**Danio rerio map4k3a – Mitogen-activated protein kinase kinase kinase kinase**

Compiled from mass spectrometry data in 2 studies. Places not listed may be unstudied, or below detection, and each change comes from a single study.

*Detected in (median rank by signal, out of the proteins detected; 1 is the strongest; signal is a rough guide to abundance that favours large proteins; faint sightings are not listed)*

- embryo [no. 2700 of 3800 (1 study)]
- PAC2 cells [no. 4400 of 6400 (1 study)]

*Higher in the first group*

- zebrafish PAC2 embryonic cell line cultured cells; day 28 (late stationary phase) vs day 4 (early exponential phase): 1.8× (n=3)